## Bos taurus Thymopoietin (TMPO)

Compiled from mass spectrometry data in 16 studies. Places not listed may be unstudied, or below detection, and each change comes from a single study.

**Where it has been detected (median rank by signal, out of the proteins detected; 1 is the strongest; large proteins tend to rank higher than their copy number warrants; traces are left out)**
- cumulus cells — no. 150 of 2100 (1 study)
- testis — no. 220 of 4400 (1 study)
- myoblasts — no. 320 of 4800 (1 study)
- anterior pituitary — no. 410 of 3800 (1 study)
- milk somatic cells — no. 340 of 1500 (1 study)
- arcuate nucleus — no. 680 of 4300 (1 study)
- rumen epithelium — no. 630 of 3000 (1 study)
- MDBK cells (Bos taurus with Caprine alphaherpesvirus 1) — no. 730 of 3100 (1 study)
- MDBK cells — no. 760 of 3100 (1 study)
- corpus luteum — no. 650 of 1700 (1 study)
- granulosa cells — no. 1000 of 4100 (1 study)
- 4-6 cell embryo — no. 690 of 1600 (1 study)
- blastocyst — no. 930 of 2200 (2 studies, 790 to 1100)
- peripheral blood lymphocytes — no. 910 of 1900 (1 study)
- 8-12 cell embryo — no. 910 of 1600 (1 study)
- kidney — no. 1700 of 5200 (1 study)
- embryo — no. 1000 of 1700 (1 study)

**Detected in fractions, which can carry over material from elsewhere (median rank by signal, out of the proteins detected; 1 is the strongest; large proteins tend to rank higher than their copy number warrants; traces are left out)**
- endometrium, decellularized extracellular matrix — no. 360 of 1900 (1 study)
- ovarian medulla, decellularized extracellular matrix — no. 440 of 2200 (1 study)
- oviduct, decellularized extracellular matrix — no. 540 of 2500 (1 study)
- ovarian cortex, decellularized extracellular matrix — no. 540 of 1900 (1 study)

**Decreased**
- estrous cycle day 8-12 vs day 5-7, in corpus luteum of German Fleckvieh dairy cows: 1.6× (n=8)
- pregnancy month >7 vs month 1-2, in corpus luteum of German Fleckvieh dairy cows: 1.8× (n=8)